Title: PC 17:0_20:3

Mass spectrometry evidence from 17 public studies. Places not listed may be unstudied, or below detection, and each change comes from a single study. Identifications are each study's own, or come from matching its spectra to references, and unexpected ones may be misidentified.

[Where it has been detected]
* blood plasma (Homo sapiens): 3 studies
* liver (Mus musculus): 3 studies
* bone marrow-derived macrophages (Mus musculus): 2 studies
* skeletal muscle (Danio rerio): 1 study
* dried blood spots (Homo sapiens): 1 study
* blood serum (Homo sapiens): 1 study
* tongue (Homo sapiens): 1 study
* MCF-7 cells (Homo sapiens): 1 study
* T-47D cells (Homo sapiens): 1 study
* A549 cells (Homo sapiens): 1 study
* RCC4 cells (Homo sapiens): 1 study
* liver tumor (Mus musculus): 1 study
* cultured cells (Mycoplasma mycoides): 1 study
* white adipose tissue (Myotis lucifugus): 1 study

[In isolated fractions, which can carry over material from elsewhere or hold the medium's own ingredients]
* endothelial cells, extracellular vesicles (Mus musculus): 1 study

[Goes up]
* TLR3 ligand (24 h) vs untreated [bone marrow-derived macrophages differentiated in culture from C57BL/6J mice]: 1.9× (n=4)
* TLR4 ligand (24 h) vs untreated [bone marrow-derived macrophages differentiated in culture from C57BL/6J mice]: 2.3× (n=4)
* TLR3 ligand (48 h) vs untreated [bone marrow-derived macrophages differentiated in culture from C57BL/6J mice]: 1.6× (n=4)
* TLR4 ligand (48 h) vs untreated [bone marrow-derived macrophages differentiated in culture from C57BL/6J mice]: 1.9× (n=4)
* TLR3 ligand (48 h) vs untreated [bone marrow-derived macrophages from C57BL/6J mice]: 2.4× (n=4)
* giredestrant plus palbociclib (7 days) vs DMSO [human T-47D breast cancer cells]: 1.9× (n=4)

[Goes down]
* diabetic kidney disease vs healthy control [blood plasma of adult human donors]: 1.6× (n=15)
* TLR2 ligand (48 h) vs untreated [bone marrow-derived macrophages differentiated in culture from C57BL/6J mice]: quantified only in untreated 48 h (n=4)
* TLR9 ligand (48 h) vs untreated [bone marrow-derived macrophages differentiated in culture from C57BL/6J mice]: quantified only in untreated 48 h (n=4)
* LPS plus IFNγ vs untreated [bone marrow-derived macrophages from mice]: 5.1× (n=4)
* Fads2 knockout vs wild type [liver of 8-10 week old male C57BL/6J mice]: 4.2× (n=3)